Cxadr (Coxsackievirus and adenovirus receptor homolog), Mus musculus

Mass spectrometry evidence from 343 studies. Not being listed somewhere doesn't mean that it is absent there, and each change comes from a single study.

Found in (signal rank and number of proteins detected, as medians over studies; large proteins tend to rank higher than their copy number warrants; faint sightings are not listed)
hepatoma cells; no. 200 of 8600 (1 study)
MEF cells; no. 260 of 5100 (1 study)
cortical neurons; no. 320 of 4900 (9 studies, middle half 200 to 720)
cortico-hippocampal neurons; no. 300 of 3800 (1 study)
cultured hippocampal neurons; no. 340 of 4400 (1 study)
primary neurons; no. 390 of 5000 (2 studies, 290 to 480)
embryonic cerebral cortex; no. 440 of 6200 (2 studies, 430 to 440)
KP-1 cells; no. 350 of 3600 (1 study)
hippocampal neurons; no. 550 of 7300 (2 studies, 520 to 570)
lung fibroblasts; no. 540 of 7100 (1 study)
KPK cells; no. 440 of 3700 (1 study)
colon epithelium (Mus musculus with Citrobacter rodentium); no. 650 of 6300 (1 study)
urine; no. 390 of 2000 (1 study)
glomeruli; no. 870 of 9700 (1 study)
pancreatic epithelial cells; no. 650 of 5400 (1 study)
hepatocytes; no. 730 of 6600 (3 studies, 330 to 1300)
pancreatic cancer cells; no. 790 of 7100 (1 study)
podocytes; no. 720 of 5500 (2 studies, 520 to 920)
mixed forebrain culture; no. 590 of 3300 (1 study)
GT1-7 cells; no. 710 of 4200 (1 study)
cortical cultures (Mus musculus with Human alphaherpesvirus 1); no. 740 of 4100 (1 study)
cortical neurons (Mus musculus with West Nile virus); no. 820 of 4800 (1 study)
mIMCD-3 cells; no. 840 of 5100 (2 studies, 690 to 1000)
cortical cultures; no. 640 of 2700 (2 studies, 340 to 930)
intestine; no. 1100 of 7600 (3 studies, 1000 to 1800)
renal proximal tubule cells; no. 590 of 2000 (1 study)
small intestine epithelium; no. 890 of 4200 (2 studies, 820 to 950)
RIL-175 cells; no. 590 of 1900 (1 study)
lens; no. 770 of 3100 (2 studies, 770 to 780)
lens fiber cells; no. 690 of 2300 (1 study)
neocortex; no. 1100 of 5100 (1 study)
intestinal epithelial cells; no. 1300 of 7300 (1 study)
primary hepatocytes; no. 1100 of 4900 (2 studies, 650 to 1500)
brainstem; no. 900 of 3300 (1 study)
colon epithelial cells; no. 1100 of 4700 (5 studies, 650 to 1200)
neural stem cells; no. 1200 of 6000 (2 studies, 620 to 1800)
cerebellum; no. 1300 of 6000 (3 studies, 1100 to 2400)
embryo head; no. 1400 of 7400 (1 study)
cardiac outflow tract; no. 1300 of 6200 (1 study)
lung; no. 1300 of 5800 (17 studies, middle half 880 to 2100)
cardiomyocytes; no. 1400 of 5800 (2 studies, 760 to 2000)
kidney glomerulus; no. 1700 of 8800 (1 study)
jejunum; no. 1400 of 5400 (3 studies, 640 to 2900)
gastric epithelial cells; no. 1300 of 4400 (1 study)
anterior presomitic mesoderm; no. 1700 of 7500 (1 study)
mini-oocytes; no. 1600 of 6000 (1 study)
AML12 cells; no. 1500 of 5800 (2 studies, 1000 to 2100)
LM3 cells; no. 1600 of 5800 (1 study)
Hepa 1-6 cells; no. 1700 of 6100 (2 studies)
somites; no. 1900 of 7500 (1 study)
large intestine; no. 1900 of 7300 (1 study)
pancreatic cancer organoids; no. 1600 of 5100 (1 study)
posterior presomitic mesoderm; no. 1900 of 7400 (1 study)
circle of Willis; no. 1400 of 4000 (1 study)
intestinal organoids; no. 1500 of 4600 (3 studies, 1300 to 1700)
stomach; no. 2000 of 7700 (3 studies, 1700 to 2400)
glomerulus; no. 1500 of 4200 (5 studies, 750 to 1800)
head; no. 1800 of 5800 (1 study)
ileum; no. 1900 of 6100 (1 study)
lung adenocarcinoma cells; no. 1800 of 5500 (1 study)
proximal colon; no. 1900 of 5900 (1 study)
pancreas; no. 2100 of 7400 (2 studies, 1800 to 2500)
cortex; no. 2000 of 6700 (1 study)
distal colon; no. 1900 of 6000 (1 study)
reprogrammed hepatocytes; no. 1600 of 3800 (1 study)
cerebrospinal fluid; no. 1100 of 1900 (3 studies, 1000 to 1200)
pluripotent stem cells; no. 2200 of 7000 (1 study)
cecum; no. 1700 of 4200 (1 study)
intestinal crypts; no. 1600 of 3800 (2 studies, 1400 to 1800)
liver; no. 1900 of 5200 (69 studies, middle half 1600 to 2400)
oocytes; no. 1600 of 3600 (2 studies, 1300 to 1900)
kidney medullary cells; no. 1700 of 4200 (1 study)
alveolar type 2 cells; no. 1700 of 3700 (1 study)
blastocyst; no. 1800 of 4400 (3 studies, 940 to 2800)
neural retina; no. 2300 of 6200 (2 studies, 2200 to 2300)
small intestine; no. 2200 of 6000 (2 studies, 1700 to 2700)
lung tumor-derived cells; no. 1300 of 2000 (1 study)
hippocampus; no. 2400 of 6600 (12 studies, middle half 1400 to 3500)
colon; no. 2400 of 6100 (6 studies, 1800 to 2700)
retina; no. 2300 of 5800 (7 studies, 1400 to 3000)
cerebral cortex; no. 2500 of 6500 (8 studies, middle half 920 to 3300)
morula; no. 2100 of 4300 (2 studies, 1500 to 2700)
brown adipose tissue; no. 2300 of 5300 (6 studies, 1600 to 3200)
neuroblastoma tumor; no. 2900 of 8200 (2 studies, 2300 to 3600)
colon (Mus musculus with Citrobacter rodentium); no. 2200 of 4700 (1 study)
right atrium; no. 2400 of 5500 (2 studies, 1300 to 3500)
left atrium; no. 2400 of 5300 (2 studies, 1500 to 3300)
small cell lung cancer cells; no. 2500 of 5700 (1 study)
heart; no. 2200 of 4500 (16 studies, middle half 1900 to 2800)
kidney tubules; no. 2700 of 6100 (2 studies, 2600 to 2800)
embryonic fibroblasts; no. 2800 of 6500 (11 studies, middle half 2000 to 3600)
lung tumor; no. 2400 of 5000 (2 studies, 2000 to 2900)
primary myoblasts; no. 2500 of 5000 (2 studies, 2100 to 2900)
brain endothelial cells; no. 2700 of 5800 (2 studies, 2000 to 3300)
pancreatic islets; no. 3200 of 8400 (3 studies, 2900 to 3300)
embryo; no. 2600 of 5400 (2 studies, 1900 to 3400)
embryonic stem cells; no. 2700 of 5600 (8 studies, middle half 2500 to 3800)
full-grown oocytes; no. 2200 of 3800 (2 studies, 2200 to 2300)
spermatocytes; no. 3100 of 7000 (1 study)
adipose tissue; no. 3000 of 6500 (1 study)
retinal progenitor cells; no. 2600 of 4700 (1 study)
brain; no. 2900 of 5900 (22 studies, middle half 1100 to 4000)
prefrontal cortex; no. 2900 of 5600 (4 studies, 2500 to 3900)
sciatic nerve; no. 3300 of 7000 (3 studies, 3200 to 4000)
olfactory bulb; no. 2400 of 3600 (3 studies, 1900 to 2600)
paw skin; no. 3300 of 6900 (2 studies, 3100 to 3400)
kidney; no. 3200 of 6300 (14 studies, middle half 2900 to 3700)
thoracic aorta; no. 3500 of 7900 (1 study)
heart left ventricle; no. 2900 of 5100 (2 studies, 2800 to 2900)
iKras PDAC cells; no. 2900 of 5100 (1 study)
left ventricle; no. 2900 of 4900 (4 studies, 1900 to 3200)
Paneth cells (Mus musculus with Salmonella enterica); no. 2800 of 4600 (1 study)
testis; no. 4100 of 9600 (2 studies, 3400 to 4700)
Paneth cells; no. 2900 of 4600 (1 study)
right ventricle; no. 3000 of 4900 (3 studies, 1700 to 3500)
forebrain; no. 3800 of 7600 (1 study)
striatum; no. 3600 of 6500 (3 studies, 3000 to 4100)
gonadal adipose tissue; no. 3700 of 6400 (1 study)
fibroblasts; no. 3200 of 4800 (1 study)
CGR8 cells; no. 3600 of 6000 (1 study)
visceral adipose tissue; no. 4400 of 8700 (1 study)
ovary; no. 4300 of 7900 (1 study)
MH22a cells; no. 3900 of 6300 (1 study)
gastruloids; no. 3800 of 5500 (1 study)
muscle stem cells; no. 4300 of 6900 (1 study)
bone marrow; no. 4100 of 6200 (1 study)
dorsal root ganglion; no. 4900 of 7900 (3 studies, 3600 to 5400)
subcutaneous adipose tissue; no. 5300 of 8700 (1 study)

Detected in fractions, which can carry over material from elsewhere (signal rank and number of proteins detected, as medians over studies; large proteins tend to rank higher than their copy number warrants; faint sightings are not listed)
pancreatic cancer cells, cell surface; no. 20 of 590 (1 study)
embryonic fibroblasts, cell surface; no. 21 of 570 (1 study)
cortical neuron neurites, neurites; no. 92 of 4500 (1 study)
cortical neuron soma, soma; no. 200 of 5800 (1 study)
embryonic stem cells, cell surface; no. 120 of 1000 (1 study)
frontal cortex, synaptosomes; no. 230 of 3000 (1 study)
cortical neurons, axons; no. 180 of 1100 (1 study)
hepatic stellate cells, membranes; no. 350 of 3900 (1 study)
GT1-7 cells, mitochondria; no. 330 of 3400 (1 study)
GT1-7 cells, light organelle pellet; no. 350 of 3500 (1 study)
8661 pancreatic cancer cells, culture medium; no. 320 of 2600 (1 study)
neocortex, polysomes; no. 300 of 2000 (1 study)
lung, extracellular vesicles; no. 360 of 2600 (1 study)
cortical neurons, membranes; no. 390 of 2100 (1 study)
neocortex, 80S ribosomes; no. 420 of 2200 (1 study)
cerebellar neurons, axons; no. 300 of 1100 (1 study)
TKE2 cells, extracellular vesicles; no. 320 of 1200 (1 study)
cerebral cortex, synaptosomes; no. 760 of 4800 (1 study)
pancreatic cancer cells, culture medium; no. 600 of 2800 (1 study)
brain, extracellular vesicles; no. 750 of 3700 (1 study)
dental epithelium, nucleus; no. 570 of 2000 (1 study)
hippocampus, synaptosomes; no. 920 of 4800 (1 study)
iKras PDAC cells, RNA-bound proteins (OOPS interface); no. 740 of 2600 (1 study)
9091 pancreatic cancer cells, culture medium; no. 790 of 2700 (1 study)
lung, nuclear extract; no. 1400 of 7400 (1 study)
cerebral cortex, synaptoneurosomes; no. 1800 of 8600 (1 study)

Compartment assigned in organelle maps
plasma membrane; cortical neurons, liver, E14TG2a cells

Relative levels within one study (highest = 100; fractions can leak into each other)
podocytes 100
liver 100, kidney 45, brain 39
lung 100
blastocyst 100, morula 88, 4-cell embryo 73, 8-cell embryo 60, down to MII oocytes 40
cerebral cortex 100, hippocampus 65, cerebellum 24
liver 100, brain 65, kidney 53
heart 100, large intestine 83, liver 79, stomach 78, down to spleen 14
sciatic nerve 100, paw skin 91, dorsal root ganglion 49
fractions of neural stem cells: nucleus 100, whole 48, cytosol 28
fractions of 4T1 cells: motile vesicles 100, small extracellular vesicles 17, blebbisomes 11, 2800 g pellet 4, down to large extracellular vesicles 3

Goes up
blastocysts from C57BL/6J female x PWK/PhJ male mice, cultured in vitro from 8-cell embryos vs full-grown oocytes of C57BL/6J female mice; blastocyst vs full-grown oocyte: 2.5x (n=2)
brainstem of 10-day-old mice; Pex2 knockout vs control: 1.5x (n=5)
brown adipose tissue of mice; Emc3 knockout vs floxed control: 2x (n=3)
mouse embryonic fibroblasts and early iPSC colonies during reprogramming with Yamanaka factors; CYLD-deficient vs wild-type, day 3 of reprogramming: 1.7x (n=3)
mouse embryonic fibroblasts and early iPSC colonies during reprogramming with Yamanaka factors; CYLD-deficient vs wild-type, day 4 of reprogramming: 1.6x (n=3)
mouse embryonic fibroblasts and early iPSC colonies during reprogramming with Yamanaka factors; day 3 vs day 0 of reprogramming, CYLD-deficient: 3.2x (n=3)
TRF2ts Trf2-/-;p53-/- mouse embryonic fibroblasts; LB100 vs control shRNA without drug, both after 3 h telomere uncapping at 37 °C: 1.7x (n=3)
immortalized mouse embryonic fibroblasts; Clpp knockout plus Lonp1 knockdown vs control: 1.7x (n=3)
46C mouse embryonic stem cells; 2i + LIF medium vs serum + LIF medium: 2.3x (n=2)
mouse embryonic stem cell-derived gastruloids; 72 h vs 0 h: 2x (n=3)
mouse embryonic stem cell-derived gastruloids; 96 h vs 0 h: 1.6x (n=3)
mouse embryonic stem cell-derived gastruloids; 120 h vs 0 h: 2.2x (n=3)
isolated glomeruli from kidneys of mice; nephrin immunization vs PBS control: 1.6x (n=6)
left ventricle of old male C57BL/6JArc mice; polypharmacy vs control, old males: 1.5x (n=7)
mitochondria isolated from liver of adult C3H/HeJ mice; DEN-induced tumor vs nontumor tissue of DEN-treated mice: 1.7x (n=9)
liver of BALB/c nude mice; SEKI melanoma xenograft cachexia vs tumour-free controls, females: 1.4x (n=2)
liver of BALB/c nude mice; SEKI melanoma xenograft cachexia vs tumour-free controls, males: 1.3x (n=2)
livers of adult female mice after 24 h fasting; hepatocyte Tsc1 knockout with RagA GTP vs wild type: 1.4x (n=4)
liver of mice; partial hepatectomy vs control: 1.6x (n=7)
oocyte-like cells (mini-oocytes) induced in culture from mouse embryonic stem cells vs fully grown oocytes collected from ovaries of mice; 4F mini-oocytes (day 21) vs in vivo fully grown oocytes: 2.9x (n=3)
oocyte-like cells (mini-oocytes) induced in culture from mouse embryonic stem cells vs fully grown oocytes collected from ovaries of mice; 8F mini-oocytes (day 21) vs in vivo fully grown oocytes: 2.8x (n=3)
neocortex lysate of CD-1 mice; E15.5 vs E14: 1.8x (n=3)
oocytes isolated from mouse ovaries; postnatal day 5 vs day 2: 7.3x (n=6)
oocytes isolated from mouse ovaries; postnatal day 10 vs day 5: 1.5x (n=6)
pancreas of mice; cerulein-induced acute pancreatitis vs sham: 1.5x (n=6)
subcutaneous white adipose tissue of male C57BL/6J mice; cold (5 °C) vs thermoneutral (30 °C), 3 weeks: 3.1x (n=5)

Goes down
secreted proteins in concentrated culture supernatant of mouse 9091 pancreatic cancer cells; trametinib plus nintedanib (3 days) vs untreated: 17x (n=3)
secreted proteins in concentrated culture supernatant of mouse 9091 pancreatic cancer cells; trametinib plus nintedanib (7 days) vs untreated: 12x (n=3)
brain of mice; aged vs postnatal day 25: 5x (n=3)
brain of C57BL/6J mice; 4 weeks vs 1 week of age: 7.4x (n=9)
crude synaptic vesicle fraction from brains of mice; 3 months vs 1 month old, wild type: 2.5x (n=3)
crude synaptic vesicle fraction from brains of mice; 10 months vs 1 month old, wild type: 3x (n=3)
mouse C3H10T1/2 cells; Acly shRNA knockdown vs control: 1.8x (n=3)
cerebral cortex of 6-week-old male mice; 7-nitroindazole vs untreated, in Cntnap2 knockout: 2.1x (n=4)
medium conditioned for 24 h by gonadal white adipose tissue adipocytes from high-fat-diet-fed mice; medium from Atg7 knockout adipocytes vs medium from wild type adipocytes, both on high-fat diet: 2.6x (n=4)
heart tissue of mice; heterozygous Chchd10 mutant knock-in vs wild type: 1.5x (n=4)
left ventricle of adult mice; high-fat diet, L-NAME and chronic hypoxia vs standard chow diet: 1.5x (n=5)
lung tissue of mice; bleomycin vs saline, in Vcan heterozygous mice: 1.8x (n=3)
lung of adult C57BL/6J mice; bleomycin (21 days) vs PBS, in wild type: 1.3x (n=3)
neural stem cells differentiated in culture from mouse E14 embryonic stem cells; Mettl9 knockout vs wild type: 2.9x (n=3)
oocytes isolated from mouse ovaries; postnatal day 15 vs day 10: 1.6x (n=6)
primary hepatocytes isolated from liver of adult male C57BL/6NTac mice and 2D-cultured vs liver of adult male C57BL/6NTac mice; 24 h 2D culture of primary hepatocytes vs whole liver: 2x (n=8)
primary myoblasts isolated from mouse gastrocnemius muscle and expanded in culture; ERK inhibitor (24 h) vs DMSO: 4x (n=3)
right ventricle of male C57BL/6J mice; old (20 months) vs young (3 months): 1.6x (n=5)
right ventricle of adult mice; high-fat diet, L-NAME and chronic hypoxia vs standard chow diet: 1.7x (n=4)
sorted male germ cells from mouse testis; zygotene vs leptotene spermatocytes: 2.5x (n=3)
visceral white adipose tissue of adult male C57BL/6 mice; high-fat diet vs control diet: 3.6x (n=6)

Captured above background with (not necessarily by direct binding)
primary hippocampal neurons from wild-type neonatal mice cultured to DIV12, biotinylated by antibody-guided proximity labeling; anti-IgLON5 antibody-induced IgLON5 cluster proximity labeling vs control IgG labeling: 28x (n=4)
streptavidin pull-downs from biotin-labelled mouse IMCD3 cells; cilia-targeted BioID2 vs BioID2 alone, both wild type: 2.3x (n=6, technical repeats)
streptavidin pull-downs from mouse IMCD3 cells expressing BioID2 fusion constructs; cilia-targeted BioID2 vs BioID2 alone, in Dlg1 knockout cells: 2.5x (n=6, technical repeats)
chromatin immunoprecipitates from formaldehyde-crosslinked lung of C57BL/6N mice; BMAL1 pull-down vs IgG control, ZT7: quantified only in BMAL1 ZT7 (n=3)
chromatin immunoprecipitates from formaldehyde-crosslinked lung of C57BL/6N mice; HOXA5 pull-down vs IgG control: quantified only in HOXA5 (n=4)
streptavidin pull-downs from somatosensory cortex of Tlx3-Cre mice (layer 5 IT neurons); PSD-targeted TurboID vs no TurboID: quantified only in Tlx3 PSD (n=2)

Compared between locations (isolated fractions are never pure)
extracellular vesicles from mouse 4T1 breast cancer cells; MoVes vs small EVs: 6.6x higher (n=3)
extracellular vesicles from mouse 4T1 breast cancer cells; MoVes vs large EVs: 30x higher (n=3)
Mus musculus; brain capillary fraction vs whole brain lysate: 8.3x lower (n=4)
Mus musculus; cerebellum vs frontal cortex: 1.8x lower (n=8)
Mus musculus; cTECs vs mTECs: 2.2x lower (n=3)
FACS-sorted cells from mouse embryonic stem cell-derived gastruloids; BFP-positive vs reporter-negative cells: 2.3x lower (n=3)
Mus musculus; villi vs crypts, both pair-fed: 1.6x higher (n=7)
Mus musculus nuclear extract; kidney vs liver, ZT7: 3x lower (n=3)
Mus musculus nuclear extract; kidney vs liver, ZT10: 3.1x lower (n=3)
Mus musculus; liver vs brain: 2.6x higher (n=2)
Mus musculus; liver vs brain: 1.5x higher (n=2)
Mus musculus; lung vs kidney: quantified only in lung (n=3)
Mus musculus nuclear extract; lung vs liver, ZT7: 2.9x higher (n=3)
Mus musculus nuclear extract; lung vs liver, ZT10: 3.9x higher (n=3)
mouse neural stem cells; nucleus vs whole cell input: 1.9x higher (n=4)
mouse neural stem cells; nucleus vs cytosol: 3.4x higher (n=4)
Mus musculus; podocytes vs endothelial cells: quantified only in podocyte (n=5)

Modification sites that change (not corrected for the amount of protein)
S286 phosphorylation (P97792): quiescent primary lung fibroblasts from mice, grown to confluence in culture; 450 mOsm/l medium vs 350 mOsm/l control, both at 37 °C: 1.7x lower (n=2)
S286 phosphorylation (P97792): quiescent primary lung fibroblasts from mice, grown to confluence in culture; 32 °C vs 37 °C, both in 350 mOsm/l medium: 1.5x lower (n=2)
S323 phosphorylation (UID19825): mouse IB10 embryonic stem cells; 1 Gy X-rays vs unirradiated, 5 min after irradiation: 2.4x higher (n=6)
S323 phosphorylation (P97792): quiescent primary lung fibroblasts from mice, grown to confluence in culture; 32 °C vs 37 °C, both in 350 mOsm/l medium: 1.3x lower (n=2)
S332 phosphorylation (P97792): left ventricle tissue of adult mice; enalapril and metoprolol vs saline, in sham-operated mice: 2.5x higher (n=6)
S332 phosphorylation (P97792): mouse mammary tumour cells with a conditional p38a (Mapk14) allele, SILAC-labelled cultures, phosphopeptide-enriched; p38a deletion (4-hydroxytamoxifen) vs ethanol vehicle: 1.8x higher (n=7)